Uncharacterized protein (LDBPK_311400), Leishmania donovani

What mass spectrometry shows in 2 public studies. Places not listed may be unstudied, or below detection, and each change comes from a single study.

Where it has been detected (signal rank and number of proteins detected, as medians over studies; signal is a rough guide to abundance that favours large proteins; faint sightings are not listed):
- axenic amastigotes | rank 1100 of 2500 (1 study)
- cultured cells | rank 3000 of 5800 (2 studies, 2200 to 3900)

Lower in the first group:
- 24 h putrescine starvation vs putrescine-supplemented 0 h [Leishmania donovani ornithine decarboxylase deletion (del-odc) promastigotes]: 1.4-fold (n=3)
- 48 h putrescine starvation vs putrescine-supplemented 0 h [Leishmania donovani ornithine decarboxylase deletion (del-odc) promastigotes]: 1.5-fold (n=3)